== Proteome of wild-type Saccharomyces cerevisiae BY4741 growing in glucose medium [1-295 of 4137] ==

Whole-cell protein extracts were made from the laboratory yeast strain BY4741 grown to mid-log phase in rich glucose medium (YEPD). The cells were lysed in a denaturing guanidinium buffer and the proteins digested and measured by label-free data-independent acquisition mass spectrometry. This sample is the unperturbed reference for a study on how tRNA gene transcription by RNA polymerase III is regulated when nutrients change.

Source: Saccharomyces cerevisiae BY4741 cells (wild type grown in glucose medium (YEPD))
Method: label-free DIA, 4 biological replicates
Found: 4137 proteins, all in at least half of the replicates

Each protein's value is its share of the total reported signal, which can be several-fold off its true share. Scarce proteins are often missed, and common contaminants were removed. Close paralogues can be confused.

gene name	name	share (%)
TEF1	Elongation factor 1-alpha	4.1
ENO1/ENO2	Enolase 1	2.3
ENO2	Enolase 2	2.3
GPM1	Phosphoglycerate mutase 1	1.7
TDH2/TDH3	Glyceraldehyde-3-phosphate dehydrogenase 2	1.7
SSB1/SSB2	Ribosome-associated molecular chaperone SSB1	1.4
RPL12A/RPL12B	Large ribosomal subunit protein uL11A	1.4
RPS3	Small ribosomal subunit protein uS3	1.2
PGK1	Phosphoglycerate kinase	1.2
RPS14B	Small ribosomal subunit protein uS11B	1.1
CDC19	Pyruvate kinase 1	1.1
RPS15	Small ribosomal subunit protein uS19	1.1
TPI1	Triosephosphate isomerase	1
SSA1/SSA2	Heat shock protein SSA1	0.94
RPL8A/RPL8B	Large ribosomal subunit protein eL8A	0.89
ADH1	Alcohol dehydrogenase 1	0.86
RPS26A/RPS26B	Small ribosomal subunit protein eS26A	0.84
SSA2	Heat shock protein SSA2	0.83
RPS30A/RPS30B	Small ribosomal subunit protein eS30A	0.82
RPL23A/RPL23B	Large ribosomal subunit protein uL14A	0.81
RPP2B	Large ribosomal subunit protein P2B	0.77
RPS0A/RPS0B	Small ribosomal subunit protein uS2A	0.75
HTB2	Histone H2B.2	0.74
RPL25	Large ribosomal subunit protein uL23	0.74
FBA1	Fructose-bisphosphate aldolase	0.72
RPL13B/RPL13A	Large ribosomal subunit protein eL13B	0.69
RPS19A/RPS19B	Small ribosomal subunit protein eS19A	0.68
RPS9A/RPS9B	Small ribosomal subunit protein uS4A	0.68
EFB1	Elongation factor 1-beta	0.68
RPS7A/RPS7B	Small ribosomal subunit protein eS7A	0.67
RPS27A/RPS27B	Small ribosomal subunit protein eS27A	0.66
RPS28B/RPS28A	Small ribosomal subunit protein eS28B	0.66
RPS23A/RPS23B	Small ribosomal subunit protein uS12A	0.64
RPL18A/RPL18B	Large ribosomal subunit protein eL18A	0.63
PDC1	Pyruvate decarboxylase isozyme 1	0.63
RPS24A/RPS24B	Small ribosomal subunit protein eS24A	0.61
RPS16A/RPS16B	Small ribosomal subunit protein uS9A	0.61
RPS4A/RPS4B	Small ribosomal subunit protein eS4A	0.59
RPS1B/RPS1A	Small ribosomal subunit protein eS1B	0.57
AHP1	Peroxiredoxin AHP1	0.57
ACT1	Actin	0.56
RPL2A/RPL2B	Large ribosomal subunit protein uL2A	0.56
RPL31A/RPL31B	Large ribosomal subunit protein eL31A	0.55
RPL14A/RPL14B	Large ribosomal subunit protein eL14A	0.54
RPS25B/RPS25A	Small ribosomal subunit protein eS25B	0.53
RPL32	Large ribosomal subunit protein eL32	0.53
RPS17A/RPS17B	Small ribosomal subunit protein eS17A	0.52
RPL28	Large ribosomal subunit protein uL15	0.52
RPL10	Large ribosomal subunit protein uL16	0.51
TSA1	Peroxiredoxin TSA1	0.51
RPL38	Large ribosomal subunit protein eL38	0.51
RPP2A	Large ribosomal subunit protein P2A	0.51
RPL34B/RPL34A	Large ribosomal subunit protein eL34B	0.5
RPS18A/RPS18B	Small ribosomal subunit protein uS13A	0.5
HTA1/HTA2	Histone H2A.1	0.5
RPP0	Large ribosomal subunit protein uL10	0.49
RPP1A	Large ribosomal subunit protein P1A	0.48
RPS6A/RPS6B	Small ribosomal subunit protein eS6A	0.47
HSP82/HSC82	ATP-dependent molecular chaperone HSP82	0.47
RPL36B/RPL36A	Large ribosomal subunit protein eL36B	0.46
RPS20	Small ribosomal subunit protein uS10	0.45
RPS2	Small ribosomal subunit protein uS5	0.45
RPS8A/RPS8B	Small ribosomal subunit protein eS8A	0.45
RPL20A/RPL20B	Large ribosomal subunit protein eL20A	0.44
RPL4A/RPL4B	Large ribosomal subunit protein uL4A	0.44
RPS5	Small ribosomal subunit protein uS7	0.44
RPL1A/RPL1B	Large ribosomal subunit protein uL1A	0.43
RPL5	Large ribosomal subunit protein uL18	0.43
RPL35A/RPL35B	Large ribosomal subunit protein uL29A	0.43
STM1	Suppressor protein STM1	0.43
HTZ1	Histone H2A.Z	0.43
RPL11A/RPL11B	Large ribosomal subunit protein uL5A	0.42
RPL6B	Large ribosomal subunit protein eL6B	0.41
RPL19A/RPL19B	Large ribosomal subunit protein eL19A	0.4
YEF3	Elongation factor 3A	0.4
RPS13	Small ribosomal subunit protein uS15	0.4
RPS12	Small ribosomal subunit protein eS12	0.39
RPS21B	Small ribosomal subunit protein eS21B	0.39
FPR1	FK506-binding protein 1	0.38
GLT1	Glutamate synthase [NADH]	0.37
RPS7B	Small ribosomal subunit protein eS7B	0.35
RPL6A	Large ribosomal subunit protein eL6A	0.35
RPL17A/RPL17B	Large ribosomal subunit protein uL22A	0.34
RPS11A/RPS11B	Small ribosomal subunit protein uS17A	0.34
EFT1	Elongation factor 2	0.33
RPL26A/RPL26B	Large ribosomal subunit protein uL24A	0.33
TY1B-DR4	Transposon Ty1-DR4 Gag-Pol polyprotein	0.33
SSB2	Ribosome-associated molecular chaperone SSB2	0.32
PMA1/PMA2	Plasma membrane ATPase 1	0.32
GSP1/GSP2	GTP-binding nuclear protein GSP1/CNR1	0.31
RPL24A/RPL24B	Large ribosomal subunit protein eL24A	0.31
RPL27A	Large ribosomal subunit protein eL27A	0.31
RPL7A/RPL7B	Large ribosomal subunit protein uL30A	0.31
HHT1	Histone H3	0.31
GPP2/GPP1	Glycerol-1-phosphate phosphohydrolase 2	0.3
HSP26	Heat shock protein 26	0.29
MMF1	Protein MMF1, mitochondrial	0.28
TDH3	Glyceraldehyde-3-phosphate dehydrogenase 3	0.27
HHF1	Histone H4	0.25
TIF1	ATP-dependent RNA helicase eIF4A	0.25
RPL9A/RPL9B	Large ribosomal subunit protein uL6A	0.25
RPP1B	Large ribosomal subunit protein P1B	0.25
RPL30	Large ribosomal subunit protein eL30	0.25
CPR1	Peptidyl-prolyl cis-trans isomerase	0.24
RPS22A/RPS22B	Small ribosomal subunit protein uS8A	0.24
IPP1	Inorganic pyrophosphatase	0.24
ADK1	Adenylate kinase	0.23
PSA1	Mannose-1-phosphate guanyltransferase	0.23
ASC1	Small ribosomal subunit protein RACK1	0.22
ALD6	Magnesium-activated aldehyde dehydrogenase, cytosolic	0.22
SOD1	Superoxide dismutase [Cu-Zn]	0.22
ILV5	Ketol-acid reductoisomerase, mitochondrial	0.22
PGI1	Glucose-6-phosphate isomerase	0.22
RPL8B	Large ribosomal subunit protein eL8B	0.22
SSE1	Heat shock protein homolog SSE1	0.21
RPL21A/RPL21B	Large ribosomal subunit protein eL21A	0.21
TMA19	Translationally-controlled tumor protein homolog	0.21
HSP60	Heat shock protein 60, mitochondrial	0.2
RPL3	Large ribosomal subunit protein uL3	0.19
RPS1A	Small ribosomal subunit protein eS1A	0.19
POR1	Non-selective voltage-gated ion channel 1	0.19
HYP2	Eukaryotic translation initiation factor 5A-1	0.18
ZEO1	Protein ZEO1	0.18
VMA4	V-type proton ATPase subunit E	0.18
SSC1	Import motor subunit, mitochondrial	0.18
HXK2	Hexokinase-2	0.18
HSP10	10 kDa heat shock protein, mitochondrial	0.18
RPL42A/RPL42B	Large ribosomal subunit protein eL42A	0.18
RPL43A/RPL43B	Large ribosomal subunit protein eL43A	0.18
CYS3	Cystathionine gamma-lyase	0.17
BMH1/BMH2	Protein BMH1	0.16
OYE2	NADPH dehydrogenase 2	0.16
RPL15A/RPL15B	Large ribosomal subunit protein eL15A	0.16
ADO1	Adenosine kinase	0.16
HSC82	ATP-dependent molecular chaperone HSC82	0.16
SSS1	Protein transport protein SSS1	0.15
RPL26B	Large ribosomal subunit protein uL24B	0.14
GUK1	Guanylate kinase	0.14
STI1	Heat shock protein STI1	0.14
RPL16B	Large ribosomal subunit protein uL13B	0.14
RPS31	Ubiquitin-ribosomal protein eS31 fusion protein	0.14
ARC1	tRNA-aminoacylation cofactor ARC1	0.13
SSZ1	Ribosome-associated complex subunit SSZ1	0.13
EGD2	Nascent polypeptide-associated complex subunit alpha	0.13
RPL14B	Large ribosomal subunit protein eL14B	0.13
RPL17B	Large ribosomal subunit protein uL22B	0.13
RPL33A/RPL33B	Large ribosomal subunit protein eL33A	0.13
PAB1	Polyadenylate-binding protein, cytoplasmic and nuclear	0.13
NTF2	Nuclear transport factor 2	0.12
PIL1	Sphingolipid long chain base-responsive protein PIL1	0.12
RPS9B	Small ribosomal subunit protein uS4B	0.12
RPS29B	Small ribosomal subunit protein uS14B	0.12
ARF1/ARF2	ADP-ribosylation factor 1	0.12
TEF4	Elongation factor 1-gamma 2	0.12
MBF1	Multiprotein-bridging factor 1	0.12
NOP10	H/ACA ribonucleoprotein complex subunit NOP10	0.11
RPS29A	Small ribosomal subunit protein uS14A	0.11
SAM1/SAM2	S-adenosylmethionine synthase 1	0.11
SHM2	Serine hydroxymethyltransferase, cytosolic	0.11
URA1	Dihydroorotate dehydrogenase (fumarate)	0.11
ATP1	ATP synthase subunit alpha, mitochondrial	0.11
RPL39	Large ribosomal subunit protein eL39	0.1
YRA1	RNA annealing protein YRA1	0.1
MVD1	Diphosphomevalonate decarboxylase	0.099
CYS4	Cystathionine beta-synthase	0.099
YDJ1	Mitochondrial protein import protein MAS5	0.097
SEC53	Phosphomannomutase	0.097
NOP1	rRNA 2'-O-methyltransferase fibrillarin	0.096
RPL29	Large ribosomal subunit protein eL29	0.096
RTN1	Reticulon-like protein 1	0.094
RPL16A	Large ribosomal subunit protein uL13A	0.094
VMA2	V-type proton ATPase subunit B	0.094
PHO5/PHO3	Repressible acid phosphatase	0.093
TIF3	Eukaryotic translation initiation factor 4B	0.093
VMA1	V-type proton ATPase catalytic subunit A	0.092
GVP36	Protein GVP36	0.091
GPP1	Glycerol-1-phosphate phosphohydrolase 1	0.091
OLA1	Obg-like ATPase 1	0.09
FPR3	Peptidyl-prolyl cis-trans isomerase	0.089
SES1	Serine--tRNA ligase, cytoplasmic	0.088
PDI1	Protein disulfide-isomerase	0.087
ERG10	Acetyl-CoA acetyltransferase	0.084
DYS1	Deoxyhypusine synthase	0.081
ECM33	Cell wall protein ECM33	0.081
SGT2	Small glutamine-rich tetratricopeptide repeat-containing protein 2	0.08
TAL1	Transaldolase	0.078
SBP1	Single-stranded nucleic acid-binding protein	0.078
ATP2	ATP synthase subunit beta, mitochondrial	0.078
VMA10	V-type proton ATPase subunit G	0.075
CAB3	Coenzyme A biosynthesis protein 3	0.075
YRB1	Ran-specific GTPase-activating protein 1	0.075
PET9	ADP,ATP carrier protein 2	0.075
MRH1	Protein MRH1	0.074
TRX1	Thioredoxin-1	0.074
GND1	6-phosphogluconate dehydrogenase, decarboxylating 1	0.073
RPL4B	Large ribosomal subunit protein uL4B	0.073
RPL24B	Large ribosomal subunit protein eL24B	0.072
RPS10B/RPS10A	Small ribosomal subunit protein eS10B	0.071
GNP1	High-affinity glutamine permease	0.071
CDC60	Leucine--tRNA ligase, cytoplasmic	0.071
TKL1	Transketolase 1	0.07
CMD1	Calmodulin	0.068
IMD2/IMD4/IMD3	Inosine-5'-monophosphate dehydrogenase 2	0.067
ZUO1	Zuotin	0.067
YNK1	Nucleoside diphosphate kinase	0.067
RPL36A	Large ribosomal subunit protein eL36A	0.067
RSC8	Chromatin structure-remodeling complex protein RSC8	0.066
NPL3	Serine/arginine (SR)-type shuttling mRNA binding protein NPL3	0.066
BGL2	Glucan 1,3-beta-glucosidase	0.065
RPL22A/RPL22B	Large ribosomal subunit protein eL22A	0.065
DED1	ATP-dependent RNA helicase DED1	0.064
RAD2	DNA repair protein RAD2	0.064
YHB1	Flavohemoprotein	0.064
DUG1	Cys-Gly metallodipeptidase DUG1	0.064
GLN1	Glutamine synthetase	0.063
GCD11	Eukaryotic translation initiation factor 2 subunit gamma	0.063
NSR1	Nuclear localization sequence-binding protein	0.063
PMI40	Mannose-6-phosphate isomerase	0.062
GLY1	Low specificity L-threonine aldolase	0.062
SMT3	Ubiquitin-like protein SMT3	0.061
TRX2	Thioredoxin-2	0.06
AAC3/PET9	ADP,ATP carrier protein 3	0.06
RPL37B	Large ribosomal subunit protein eL37B	0.059
HOM6	Homoserine dehydrogenase	0.059
TOM5	Mitochondrial import receptor subunit TOM5	0.059
KAR2	Endoplasmic reticulum chaperone BiP	0.058
SAH1	Adenosylhomocysteinase	0.057
GRS1	Glycine--tRNA ligase 1, mitochondrial	0.057
FUR1	Uracil phosphoribosyltransferase	0.057
LIA1	Deoxyhypusine hydroxylase	0.057
ARO4	Phospho-2-dehydro-3-deoxyheptonate aldolase, tyrosine-inhibited	0.057
APE3	Aminopeptidase Y	0.056
GUS1	Glutamate--tRNA ligase, cytoplasmic	0.056
LSP1	Sphingolipid long chain base-responsive protein LSP1	0.054
HCR1	Eukaryotic translation initiation factor 3 subunit J	0.054
DPS1	Aspartate--tRNA ligase, cytoplasmic	0.054
SUI1	Eukaryotic translation initiation factor eIF-1	0.054
TYS1	Tyrosine--tRNA ligase, cytoplasmic	0.053
HXK1	Hexokinase-1	0.053
FAS2	Fatty acid synthase subunit alpha	0.052
IMD3	Inosine-5'-monophosphate dehydrogenase 3	0.052
SNU13	13 kDa ribonucleoprotein-associated protein	0.052
FCY1	Cytosine deaminase	0.052
CDC48	Cell division control protein 48	0.051
KRS1	Lysine--tRNA ligase, cytoplasmic	0.051
THR4	Threonine synthase	0.05
GUA1	GMP synthase [glutamine-hydrolyzing]	0.05
COF1	Cofilin	0.05
PFK1	ATP-dependent 6-phosphofructokinase subunit alpha	0.049
SCP160	Protein SCP160	0.048
TUB2	Tubulin beta chain	0.048
YKE2	Prefoldin subunit 6	0.048
MAP1	Methionine aminopeptidase 1	0.047
HSP12	12 kDa heat shock protein	0.047
HOM2	Aspartate-semialdehyde dehydrogenase	0.047
RPL37A/RPL37B	Large ribosomal subunit protein eL37A	0.047
VMA8	V-type proton ATPase subunit D	0.046
TRR1	Thioredoxin reductase 1	0.046
ERG20	Farnesyl pyrophosphate synthase	0.046
ABP1	Actin-binding protein	0.046
TDH1	Glyceraldehyde-3-phosphate dehydrogenase 1	0.046
DSK2	Ubiquitin domain-containing protein DSK2	0.046
SIS1	Protein SIS1	0.046
YDR341C	Arginine--tRNA ligase, cytoplasmic	0.045
IMD4	Inosine-5'-monophosphate dehydrogenase 4	0.045
APA1	Protein APA1	0.045
SUB2	ATP-dependent RNA helicase SUB2	0.045
TIF35	Eukaryotic translation initiation factor 3 subunit G	0.045
CDC123	Translation initiation factor eIF2 assembly protein	0.045
TIF6	Eukaryotic translation initiation factor 6	0.044
SAR1	Small COPII coat GTPase SAR1	0.044
GAS1	1,3-beta-glucanosyltransferase GAS1	0.044
DBP2	ATP-dependent RNA helicase DBP2	0.043
ARO2	Chorismate synthase ARO2	0.043
RIM1	Single-stranded DNA-binding protein RIM1, mitochondrial	0.043
ERG13	Hydroxymethylglutaryl-CoA synthase	0.043
MLC1	Myosin light chain 1	0.042
ERG6	Sterol 24-C-methyltransferase ERG6	0.042
HMO1	High mobility group protein 1	0.041
NHP2	H/ACA ribonucleoprotein complex subunit NHP2	0.041
RPO26	DNA-directed RNA polymerases I, II, and III subunit RPABC2	0.041
PFK2	ATP-dependent 6-phosphofructokinase subunit beta	0.04
SBA1	Co-chaperone protein SBA1	0.04
BFR1	Nuclear segregation protein BFR1	0.039
PRO3	Pyrroline-5-carboxylate reductase	0.039
PHO88	SRP-independent targeting protein 3	0.039
TIF11	Eukaryotic translation initiation factor 1A	0.039
NOP56	Nucleolar protein 56	0.039
TPM1	Tropomyosin-1	0.039
CDC25	Cell division control protein 25	0.039
ACB1	Acyl-CoA-binding protein	0.039
GDH1	NADP-specific glutamate dehydrogenase 1	0.038
SCS2	Vesicle-associated membrane protein-associated protein SCS2	0.038
ARO8	Aromatic/aminoadipate aminotransferase 1	0.038
RPC40	DNA-directed RNA polymerases I and III subunit RPAC1	0.038

Translation elongation factor 1-alpha, glycolytic enzymes (enolase, phosphoglycerate mutase, GAPDH, pyruvate kinase, triosephosphate isomerase) and many ribosomal proteins lead the list. This fits fast fermentative growth on glucose. Alcohol dehydrogenase 1 and pyruvate decarboxylase 1, the enzymes that make ethanol from pyruvate, are also among the most abundant proteins.